## Fumarate hydratase, mitochondrial (FH) in Macaca mulatta

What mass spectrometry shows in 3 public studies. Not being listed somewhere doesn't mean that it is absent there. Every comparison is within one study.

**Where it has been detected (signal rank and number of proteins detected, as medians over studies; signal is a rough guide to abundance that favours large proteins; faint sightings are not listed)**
- liver — no. 230 of 4900 (1 study)
- kidney — no. 300 of 5900 (1 study)
- heart — no. 300 of 3300 (1 study)
- adrenal gland — no. 460 of 7100 (1 study)
- supramarginal gyrus — no. 560 of 6200 (1 study)
- entorhinal cortex — no. 270 of 1300 (1 study)
- skeletal muscle — no. 350 of 2000 (1 study)
- primary visual cortex — no. 290 of 1200 (1 study)
- thymus — no. 740 of 6800 (1 study)
- hippocampus — no. 700 of 5800 (1 study)
- frontal pole — no. 740 of 6000 (1 study)
- dorsolateral prefrontal cortex — no. 320 of 1100 (1 study)
- duodenum — no. 760 of 5900 (1 study)
- hypothalamus — no. 800 of 6100 (1 study)
- pancreas — no. 740 of 5300 (1 study)
- seminal plasma — no. 430 of 1600 (1 study)
- stomach — no. 880 of 6600 (1 study)
- superior temporal gyrus — no. 840 of 6000 (1 study)
- skin of back — no. 820 of 5300 (1 study)
- pituitary gland — no. 980 of 7200 (1 study)
- carotid artery — no. 870 of 4500 (1 study)
- fallopian tube — no. 1000 of 6400 (1 study)
- thyroid gland — no. 960 of 5000 (1 study)
- femoral vein — no. 900 of 3300 (1 study)
- ovary — no. 1000 of 4400 (1 study)
- facial skin — no. 980 of 3400 (1 study)
- femoral artery — no. 1000 of 3500 (1 study)
- ileocecum — no. 1200 of 5300 (1 study)
- spleen — no. 1400 of 6400 (1 study)
- uterus — no. 1300 of 4800 (1 study)
- lung — no. 1700 of 6200 (1 study)
- cecum — no. 1900 of 6500 (1 study)
- aortic arch — no. 2300 of 4800 (1 study)